# Reticulocyte binding protein homologue 4 (PF3D7_0424200) in Plasmodium falciparum [C0H496]

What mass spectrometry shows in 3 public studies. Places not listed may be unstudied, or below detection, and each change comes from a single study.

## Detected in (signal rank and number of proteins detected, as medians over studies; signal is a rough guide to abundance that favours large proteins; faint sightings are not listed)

gametocytes: no. 1100 of 4300 (1 study)
cultured cells: no. 2400 of 3800 (2 studies, 2200 to 2500)
asexual blood stage (Plasmodium falciparum with Homo sapiens): no. 3300 of 5900 (1 study)